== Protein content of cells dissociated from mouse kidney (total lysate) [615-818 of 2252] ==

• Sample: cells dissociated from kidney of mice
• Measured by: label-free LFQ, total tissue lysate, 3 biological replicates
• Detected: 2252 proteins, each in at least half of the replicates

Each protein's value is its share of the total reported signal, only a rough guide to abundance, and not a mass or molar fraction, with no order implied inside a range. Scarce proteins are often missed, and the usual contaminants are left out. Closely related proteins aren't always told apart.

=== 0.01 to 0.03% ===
{"Symbol": "Acly", "Accession": "Q91V92", "Name": "ATP-citrate synthase"}
{"Symbol": "Acnat1", "Accession": "A2AKK5", "Name": "Acyl-coenzyme A amino acid N-acyltransferase 1"}
{"Symbol": "Acot1", "Accession": "O55137", "Name": "Acyl-coenzyme A thioesterase 1"}
{"Symbol": "Agk", "Accession": "Q9ESW4", "Name": "Acylglycerol kinase, mitochondrial"}
{"Symbol": "Akr1b8", "Accession": "P45377", "Name": "Aldose reductase-related protein 2"}
{"Symbol": "Anxa7", "Accession": "Q07076", "Name": "Annexin A7"}
{"Symbol": "Apeh", "Accession": "Q8R146", "Name": "Acylamino-acid-releasing enzyme"}
{"Symbol": "Arhgdia", "Accession": "Q99PT1", "Name": "Rho GDP-dissociation inhibitor 1"}
{"Symbol": "Atad1", "Accession": "Q9D5T0", "Name": "Outer mitochondrial transmembrane helix translocase"}
{"Symbol": "Atl3", "Accession": "Q91YH5", "Name": "Atlastin-3"}
{"Symbol": "Atp2b1", "Accession": "G5E829", "Name": "Plasma membrane calcium-transporting ATPase 1"}
{"Symbol": "Atp6v1d", "Accession": "P57746", "Name": "V-type proton ATPase subunit D"}
{"Symbol": "Atp6v1h", "Accession": "Q8BVE3", "Name": "V-type proton ATPase subunit H"}
{"Symbol": "Ca12", "Accession": "Q8CI85", "Name": "Carbonic anhydrase 12"}
{"Symbol": "Calm3/Calm2/Calm1/…", "Accession": "P0DP28", "Name": "Calmodulin-3"}
{"Symbol": "Cct3", "Accession": "P80318", "Name": "T-complex protein 1 subunit gamma"}
{"Symbol": "Cct6a", "Accession": "P80317", "Name": "T-complex protein 1 subunit zeta"}
{"Symbol": "Cct8", "Accession": "P42932", "Name": "T-complex protein 1 subunit theta"}
{"Symbol": "Cda", "Accession": "P56389", "Name": "Cytidine deaminase"}
{"Symbol": "Cdhr5", "Accession": "Q8VHF2", "Name": "Cadherin-related family member 5"}
{"Symbol": "Chchd4", "Accession": "Q8VEA4", "Name": "Mitochondrial intermembrane space import and assembly protein 40"}
{"Symbol": "Clcnkb", "Accession": "Q9WUB6", "Name": "Chloride channel protein ClC-Kb"}
{"Symbol": "Clic4", "Accession": "Q9QYB1", "Name": "Chloride intracellular channel protein 4"}
{"Symbol": "Clpb", "Accession": "Q60649", "Name": "Mitochondrial disaggregase"}
{"Symbol": "Cndp2", "Accession": "Q9D1A2", "Name": "Cytosolic non-specific dipeptidase"}
{"Symbol": "Coq6", "Accession": "Q8R1S0", "Name": "Ubiquinone biosynthesis monooxygenase COQ6, mitochondrial"}
{"Symbol": "Ctsh", "Accession": "P49935", "Name": "Pro-cathepsin H"}
{"Symbol": "Cyp4a10", "Accession": "O88833", "Name": "Cytochrome P450 4A10"}
{"Symbol": "Dap3", "Accession": "Q9ER88", "Name": "Small ribosomal subunit protein mS29"}
{"Symbol": "Dars1", "Accession": "Q922B2", "Name": "Aspartate--tRNA ligase, cytoplasmic"}
{"Symbol": "Dcxr", "Accession": "Q91X52", "Name": "L-xylulose reductase"}
{"Symbol": "Dlg1", "Accession": "Q811D0", "Name": "Disks large homolog 1"}
{"Symbol": "Dnaja3", "Accession": "Q99M87", "Name": "DnaJ homolog subfamily A member 3, mitochondrial"}
{"Symbol": "Dnajc11", "Accession": "Q5U458", "Name": "DnaJ homolog subfamily C member 11"}
{"Symbol": "Dnajc3", "Accession": "Q91YW3", "Name": "DnaJ homolog subfamily C member 3"}
{"Symbol": "Dstn", "Accession": "Q9R0P5", "Name": "Destrin"}
{"Symbol": "Dtymk", "Accession": "P97930", "Name": "Thymidylate kinase"}
{"Symbol": "Echdc3", "Accession": "Q9D7J9", "Name": "Enoyl-CoA hydratase domain-containing protein 3, mitochondrial"}
{"Symbol": "Eci3", "Accession": "Q78JN3", "Name": "Enoyl-CoA delta isomerase 3, peroxisomal"}
{"Symbol": "Epb41", "Accession": "P48193", "Name": "Protein 4.1"}
{"Symbol": "Epcam", "Accession": "Q99JW5", "Name": "Epithelial cell adhesion molecule"}
{"Symbol": "Evl", "Accession": "P70429", "Name": "Ena/VASP-like protein"}
{"Symbol": "Fech", "Accession": "P22315", "Name": "Ferrochelatase, mitochondrial"}
{"Symbol": "Fhit", "Accession": "O89106", "Name": "Bis(5'-adenosyl)-triphosphatase"}
{"Symbol": "Fis1", "Accession": "Q9CQ92", "Name": "Mitochondrial fission 1 protein"}
{"Symbol": "Fmo2", "Accession": "Q8K2I3", "Name": "Dimethylaniline monooxygenase [N-oxide-forming] 2"}
{"Symbol": "Glrx5", "Accession": "Q80Y14", "Name": "Glutaredoxin-related protein 5, mitochondrial"}
{"Symbol": "Glyctk", "Accession": "Q8QZY2", "Name": "Glycerate kinase"}
{"Symbol": "Gm2a", "Accession": "Q60648", "Name": "Ganglioside GM2 activator"}
{"Symbol": "Gna11", "Accession": "P21278", "Name": "Guanine nucleotide-binding protein subunit alpha-11"}
{"Symbol": "Gnai3", "Accession": "Q9DC51", "Name": "Guanine nucleotide-binding protein G(i) subunit alpha-3"}
{"Symbol": "Gnpda1", "Accession": "O88958", "Name": "Glucosamine-6-phosphate deaminase 1"}
{"Symbol": "Got1", "Accession": "P05201", "Name": "Aspartate aminotransferase, cytoplasmic"}
{"Symbol": "Hnrnpd", "Accession": "Q60668", "Name": "Heterogeneous nuclear ribonucleoprotein D0"}
{"Symbol": "Hnrnpk", "Accession": "P61979", "Name": "Heterogeneous nuclear ribonucleoprotein K"}
{"Symbol": "Hsd17b11", "Accession": "Q9EQ06", "Name": "Estradiol 17-beta-dehydrogenase 11"}
{"Symbol": "Hsd17b8", "Accession": "P50171", "Name": "(3R)-3-hydroxyacyl-CoA dehydrogenase"}
{"Symbol": "Hspa4", "Accession": "Q61316", "Name": "Heat shock 70 kDa protein 4"}
{"Symbol": "Isca2", "Accession": "Q9DCB8", "Name": "Iron-sulfur cluster assembly 2 homolog, mitochondrial"}
{"Symbol": "Itga6", "Accession": "Q61739", "Name": "Integrin alpha-6"}
{"Symbol": "Macrod1", "Accession": "Q922B1", "Name": "ADP-ribose glycohydrolase MACROD1"}
{"Symbol": "Mcur1", "Accession": "Q9CXD6", "Name": "Mitochondrial calcium uniporter regulator 1"}
{"Symbol": "Mrpl4", "Accession": "Q9DCU6", "Name": "Large ribosomal subunit protein uL4m"}
{"Symbol": "Mrps22", "Accession": "Q9CXW2", "Name": "Small ribosomal subunit protein mS22"}
{"Symbol": "Mrps27", "Accession": "Q8BK72", "Name": "Small ribosomal subunit protein mS27"}
{"Symbol": "Mrps30", "Accession": "Q9D0G0", "Name": "Large ribosomal subunit protein mL65"}
{"Symbol": "Mrps7", "Accession": "Q80X85", "Name": "Small ribosomal subunit protein uS7m"}
{"Symbol": "Mtch1", "Accession": "Q791T5", "Name": "Mitochondrial carrier homolog 1"}
{"Symbol": "Mup6/Mup11/Mup18/…", "Accession": "P02762", "Name": "Major urinary protein 6"}
{"Symbol": "Myh9", "Accession": "Q8VDD5", "Name": "Myosin-9"}
{"Symbol": "Ndufaf1", "Accession": "Q9CWX2", "Name": "Complex I intermediate-associated protein 30, mitochondrial"}
{"Symbol": "Npl", "Accession": "Q9DCJ9", "Name": "N-acetylneuraminate lyase"}
{"Symbol": "Oxnad1", "Accession": "Q8VE38", "Name": "Oxidoreductase NAD-binding domain-containing protein 1"}
{"Symbol": "Pcbd1", "Accession": "P61458", "Name": "Pterin-4-alpha-carbinolamine dehydratase"}
{"Symbol": "Pdk1", "Accession": "Q8BFP9", "Name": "[Pyruvate dehydrogenase (acetyl-transferring)] kinase isozyme 1, mitochondrial"}
{"Symbol": "Pdk3", "Accession": "Q922H2", "Name": "[Pyruvate dehydrogenase (acetyl-transferring)] kinase isozyme 3, mitochondrial"}
{"Symbol": "Pgrmc1", "Accession": "O55022", "Name": "Membrane-associated progesterone receptor component 1"}
{"Symbol": "Plxnb2", "Accession": "B2RXS4", "Name": "Plexin-B2"}
{"Symbol": "Pnp", "Accession": "P23492", "Name": "Purine nucleoside phosphorylase"}
{"Symbol": "Ppox", "Accession": "P51175", "Name": "Protoporphyrinogen oxidase"}
{"Symbol": "Ppp2r1a", "Accession": "Q76MZ3", "Name": "Serine/threonine-protein phosphatase 2A 65 kDa regulatory subunit A alpha isoform"}
{"Symbol": "Prdx4", "Accession": "O08807", "Name": "Peroxiredoxin-4"}
{"Symbol": "Ptcd3", "Accession": "Q14C51", "Name": "Small ribosomal subunit protein mS39"}
{"Symbol": "Rab21", "Accession": "P35282", "Name": "Ras-related protein Rab-21"}
{"Symbol": "Ralb", "Accession": "Q9JIW9", "Name": "Ras-related protein Ral-B"}
{"Symbol": "Ran", "Accession": "P62827", "Name": "GTP-binding nuclear protein Ran"}
{"Symbol": "Rars2", "Accession": "Q3U186", "Name": "Probable arginine--tRNA ligase, mitochondrial"}
{"Symbol": "Ren1/Ren2", "Accession": "P06281", "Name": "Renin-1"}
{"Symbol": "Rplp2", "Accession": "P99027", "Name": "Large ribosomal subunit protein P2"}
{"Symbol": "Rps8", "Accession": "P62242", "Name": "Small ribosomal subunit protein eS8"}
{"Symbol": "Rtn3", "Accession": "Q9ES97", "Name": "Reticulon-3"}
{"Symbol": "Sco1", "Accession": "Q5SUC9", "Name": "Protein SCO1 homolog, mitochondrial"}
{"Symbol": "Shmt1", "Accession": "P50431", "Name": "Serine hydroxymethyltransferase, cytosolic"}
{"Symbol": "Slc22a19", "Accession": "Q8VCA0", "Name": "Solute carrier family 22 member 19"}
{"Symbol": "Slc22a21/Slc22a5", "Accession": "Q9WTN6", "Name": "Solute carrier family 22 member 21"}
{"Symbol": "Slc34a1", "Accession": "Q60825", "Name": "Sodium-dependent phosphate transport protein 2A"}
{"Symbol": "Slc43a2", "Accession": "Q8CGA3", "Name": "Large neutral amino acids transporter small subunit 4"}
{"Symbol": "Slc5a12", "Accession": "Q49B93", "Name": "Sodium-coupled monocarboxylate transporter 2"}
{"Symbol": "Slc67a1", "Accession": "Q78KK3", "Name": "Solute carrier family 22 member 18"}
{"Symbol": "Slc7a8", "Accession": "Q9QXW9", "Name": "Large neutral amino acids transporter small subunit 2"}
{"Symbol": "Spg7", "Accession": "Q3ULF4", "Name": "Mitochondrial inner membrane m-AAA protease component paraplegin"}
{"Symbol": "Ssr4", "Accession": "Q62186", "Name": "Translocon-associated protein subunit delta"}
{"Symbol": "Tcp1", "Accession": "P11983", "Name": "T-complex protein 1 subunit alpha"}
{"Symbol": "Thnsl2", "Accession": "Q80W22", "Name": "Threonine synthase-like 2"}
{"Symbol": "Timm29", "Accession": "Q8BGX2", "Name": "Mitochondrial import inner membrane translocase subunit Tim29"}
{"Symbol": "Tmed2", "Accession": "Q9R0Q3", "Name": "Transmembrane emp24 domain-containing protein 2"}
{"Symbol": "Tmem65", "Accession": "Q4VAE3", "Name": "Transmembrane protein 65"}
{"Symbol": "Tomm22", "Accession": "Q9CPQ3", "Name": "Mitochondrial import receptor subunit TOM22 homolog"}
{"Symbol": "Tomm70", "Accession": "Q9CZW5", "Name": "Mitochondrial import receptor subunit TOM70"}

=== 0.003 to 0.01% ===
{"Gene": "Abcc2", "Protein id": "Q8VI47", "Protein name": "ATP-binding cassette sub-family C member 2"}
{"Gene": "Abcc3", "Protein id": "B2RX12", "Protein name": "ATP-binding cassette sub-family C member 3"}
{"Gene": "Abhd16a", "Protein id": "Q9Z1Q2", "Protein name": "Phosphatidylserine lipase ABHD16A"}
{"Gene": "Acsl5", "Protein id": "Q8JZR0", "Protein name": "Long-chain-fatty-acid--CoA ligase 5"}
{"Gene": "Adh1", "Protein id": "P00329", "Protein name": "Alcohol dehydrogenase 1"}
{"Gene": "Adh5", "Protein id": "P28474", "Protein name": "Alcohol dehydrogenase class-3"}
{"Gene": "Anxa11", "Protein id": "P97384", "Protein name": "Annexin A11"}
{"Gene": "Anxa2", "Protein id": "P07356", "Protein name": "Annexin A2"}
{"Gene": "Apool", "Protein id": "Q78IK4", "Protein name": "MICOS complex subunit Mic27"}
{"Gene": "Arf3/Arf1/Arf2", "Protein id": "P61205", "Protein name": "ADP-ribosylation factor 3"}
{"Gene": "Arpc2", "Protein id": "Q9CVB6", "Protein name": "Actin-related protein 2/3 complex subunit 2"}
{"Gene": "Atp1b3", "Protein id": "P97370", "Protein name": "Sodium/potassium-transporting ATPase subunit beta-3"}
{"Gene": "Atp5if1", "Protein id": "O35143", "Protein name": "ATPase inhibitor, mitochondrial"}
{"Gene": "Atpaf2", "Protein id": "Q91YY4", "Protein name": "ATP synthase mitochondrial F1 complex assembly factor 2"}
{"Gene": "Bcam", "Protein id": "Q9R069", "Protein name": "Basal cell adhesion molecule"}
{"Gene": "Bcap31", "Protein id": "Q61335", "Protein name": "B-cell receptor-associated protein 31"}
{"Gene": "Bckdk", "Protein id": "O55028", "Protein name": "Branched-chain alpha-ketoacid dehydrogenase kinase"}
{"Gene": "Bcs1l", "Protein id": "Q9CZP5", "Protein name": "Mitochondrial chaperone BCS1"}
{"Gene": "Calb1", "Protein id": "P12658", "Protein name": "Calbindin"}
{"Gene": "Capza2", "Protein id": "P47754", "Protein name": "F-actin-capping protein subunit alpha-2"}
{"Gene": "Cct5", "Protein id": "P80316", "Protein name": "T-complex protein 1 subunit epsilon"}
{"Gene": "Cmbl", "Protein id": "Q8R1G2", "Protein name": "Carboxymethylenebutenolidase homolog"}
{"Gene": "Coa7", "Protein id": "Q921H9", "Protein name": "Cytochrome c oxidase assembly factor 7"}
{"Gene": "Coq7", "Protein id": "P97478", "Protein name": "NADPH-dependent 3-demethoxyubiquinone 3-hydroxylase, mitochondrial"}
{"Gene": "Cotl1", "Protein id": "Q9CQI6", "Protein name": "Coactosin-like protein"}
{"Gene": "Cox15", "Protein id": "Q8BJ03", "Protein name": "Heme A synthase COX15"}
{"Gene": "Cth", "Protein id": "Q8VCN5", "Protein name": "Cystathionine gamma-lyase"}
{"Gene": "Cyb5r1", "Protein id": "Q9DB73", "Protein name": "NADH-cytochrome b5 reductase 1"}
{"Gene": "Dab2", "Protein id": "P98078", "Protein name": "Disabled homolog 2"}
{"Gene": "Ddb1", "Protein id": "Q3U1J4", "Protein name": "DNA damage-binding protein 1"}
{"Gene": "Ddc", "Protein id": "O88533", "Protein name": "Aromatic-L-amino-acid decarboxylase"}
{"Gene": "Dguok", "Protein id": "Q9QX60", "Protein name": "Deoxyguanosine kinase, mitochondrial"}
{"Gene": "Dynll2", "Protein id": "Q9D0M5", "Protein name": "Dynein light chain 2, cytoplasmic"}
{"Gene": "Eif5a/Eif5a2", "Protein id": "P63242", "Protein name": "Eukaryotic translation initiation factor 5A-1"}
{"Gene": "Emc1", "Protein id": "Q8C7X2", "Protein name": "ER membrane protein complex subunit 1"}
{"Gene": "Epb41l3", "Protein id": "Q9WV92", "Protein name": "Band 4.1-like protein 3"}
{"Gene": "Fdx1", "Protein id": "P46656", "Protein name": "Adrenodoxin, mitochondrial"}
{"Gene": "Fkbp2", "Protein id": "P45878", "Protein name": "Peptidyl-prolyl cis-trans isomerase FKBP2"}
{"Gene": "Fmo4", "Protein id": "Q8VHG0", "Protein name": "Dimethylaniline monooxygenase [N-oxide-forming] 4"}
{"Gene": "Fxn", "Protein id": "O35943", "Protein name": "Frataxin, mitochondrial"}
{"Gene": "Gnaq", "Protein id": "P21279", "Protein name": "Guanine nucleotide-binding protein G(q) subunit alpha"}
{"Gene": "Gsta4", "Protein id": "P24472", "Protein name": "Glutathione S-transferase A4"}
{"Gene": "Gsto1", "Protein id": "O09131", "Protein name": "Glutathione S-transferase omega-1"}
{"Gene": "Haao", "Protein id": "Q78JT3", "Protein name": "3-hydroxyanthranilate 3,4-dioxygenase"}
{"Gene": "Hnrnpf", "Protein id": "Q9Z2X1", "Protein name": "Heterogeneous nuclear ribonucleoprotein F"}
{"Gene": "Hykk", "Protein id": "Q5U5V2", "Protein name": "Hydroxylysine kinase"}
{"Gene": "Iah1", "Protein id": "Q9DB29", "Protein name": "Isoamyl acetate-hydrolyzing esterase 1 homolog"}
{"Gene": "Ilvbl", "Protein id": "Q8BU33", "Protein name": "2-hydroxyacyl-CoA lyase 2"}
{"Gene": "Lars2", "Protein id": "Q8VDC0", "Protein name": "Probable leucine--tRNA ligase, mitochondrial"}
{"Gene": "Lman2", "Protein id": "Q9DBH5", "Protein name": "Vesicular integral-membrane protein VIP36"}
{"Gene": "Maoa", "Protein id": "Q64133", "Protein name": "Amine oxidase [flavin-containing] A"}
{"Gene": "Me2", "Protein id": "Q99KE1", "Protein name": "NAD-dependent malic enzyme, mitochondrial"}
{"Gene": "Mrpl1", "Protein id": "Q99N96", "Protein name": "Large ribosomal subunit protein uL1m"}
{"Gene": "Mrpl37", "Protein id": "Q921S7", "Protein name": "Large ribosomal subunit protein mL37"}
{"Gene": "Mrpl39", "Protein id": "Q9JKF7", "Protein name": "Large ribosomal subunit protein mL39"}
{"Gene": "Mrps17", "Protein id": "Q9CQE3", "Protein name": "Small ribosomal subunit protein uS17m"}
{"Gene": "Mrps34", "Protein id": "Q9JIK9", "Protein name": "Small ribosomal subunit protein mS34"}
{"Gene": "Mrps35", "Protein id": "Q8BJZ4", "Protein name": "Small ribosomal subunit protein mS35"}
{"Gene": "Mtnd5", "Protein id": "P03921", "Protein name": "NADH-ubiquinone oxidoreductase chain 5"}
{"Gene": "Napa", "Protein id": "Q9DB05", "Protein name": "Alpha-soluble NSF attachment protein"}
{"Gene": "Nat8f3", "Protein id": "Q9JIY8", "Protein name": "N-acetyltransferase family 8 member 3"}
{"Gene": "Ncln", "Protein id": "Q8VCM8", "Protein name": "BOS complex subunit NCLN"}
{"Gene": "Ndufaf4", "Protein id": "Q9D1H6", "Protein name": "NADH dehydrogenase [ubiquinone] 1 alpha subcomplex assembly factor 4"}
{"Gene": "Ndufb3", "Protein id": "Q9CQZ6", "Protein name": "NADH dehydrogenase [ubiquinone] 1 beta subcomplex subunit 3"}
{"Gene": "Nlrx1", "Protein id": "Q3TL44", "Protein name": "NLR family member X1"}
{"Gene": "Nsf", "Protein id": "P46460", "Protein name": "Vesicle-fusing ATPase"}
{"Gene": "Oplah", "Protein id": "Q8K010", "Protein name": "5-oxoprolinase"}
{"Gene": "Papss2", "Protein id": "O88428", "Protein name": "Bifunctional 3'-phosphoadenosine 5'-phosphosulfate synthase 2"}
{"Gene": "Pfn1", "Protein id": "P62962", "Protein name": "Profilin-1"}
{"Gene": "Pgd", "Protein id": "Q9DCD0", "Protein name": "6-phosphogluconate dehydrogenase, decarboxylating"}
{"Gene": "Ppp1ca", "Protein id": "P62137", "Protein name": "Serine/threonine-protein phosphatase PP1-alpha catalytic subunit"}
{"Gene": "Ptms", "Protein id": "Q9D0J8", "Protein name": "Parathymosin"}
{"Gene": "Rack1", "Protein id": "P68040", "Protein name": "Small ribosomal subunit protein RACK1"}
{"Gene": "Rhot1", "Protein id": "Q8BG51", "Protein name": "Mitochondrial Rho GTPase 1"}
{"Gene": "Rmdn3", "Protein id": "Q3UJU9", "Protein name": "Regulator of microtubule dynamics protein 3"}
{"Gene": "Rpl12", "Protein id": "P35979", "Protein name": "Large ribosomal subunit protein uL11"}
{"Gene": "Rpl17", "Protein id": "Q9CPR4", "Protein name": "Large ribosomal subunit protein uL22"}
{"Gene": "Rpl23", "Protein id": "P62830", "Protein name": "Large ribosomal subunit protein uL14"}
{"Gene": "Rpl3", "Protein id": "P27659", "Protein name": "Large ribosomal subunit protein uL3"}
{"Gene": "Rpl7a", "Protein id": "P12970", "Protein name": "Large ribosomal subunit protein eL8"}
{"Gene": "Rps2", "Protein id": "P25444", "Protein name": "Small ribosomal subunit protein uS5"}
{"Gene": "Slc25a35", "Protein id": "Q5SWT3", "Protein name": "Solute carrier family 25 member 35"}
{"Gene": "Slirp", "Protein id": "Q9D8T7", "Protein name": "SRA stem-loop-interacting RNA-binding protein, mitochondrial"}
{"Gene": "Stt3a", "Protein id": "P46978", "Protein name": "Dolichyl-diphosphooligosaccharide--protein glycosyltransferase subunit STT3A"}
{"Gene": "Sult1c2", "Protein id": "Q9D939", "Protein name": "Sulfotransferase 1C2"}
{"Gene": "Tecr", "Protein id": "Q9CY27", "Protein name": "Very-long-chain enoyl-CoA reductase"}
{"Gene": "Tfam", "Protein id": "P40630", "Protein name": "Transcription factor A, mitochondrial"}
{"Gene": "Them4", "Protein id": "Q3UUI3", "Protein name": "Acyl-coenzyme A thioesterase THEM4"}
{"Gene": "Tm9sf2", "Protein id": "P58021", "Protein name": "Transmembrane 9 superfamily member 2"}
{"Gene": "Tmed4", "Protein id": "Q8R1V4", "Protein name": "Transmembrane emp24 domain-containing protein 4"}
{"Gene": "Tmx1", "Protein id": "Q8VBT0", "Protein name": "Thioredoxin-related transmembrane protein 1"}
{"Gene": "Tpt1", "Protein id": "P63028", "Protein name": "Translationally-controlled tumor protein"}
{"Gene": "Vapa", "Protein id": "Q9WV55", "Protein name": "Vesicle-associated membrane protein-associated protein A"}
{"Gene": "Vps35", "Protein id": "Q9EQH3", "Protein name": "Vacuolar protein sorting-associated protein 35"}
{"Gene": "Ywhaq", "Protein id": "P68254", "Protein name": "14-3-3 protein theta"}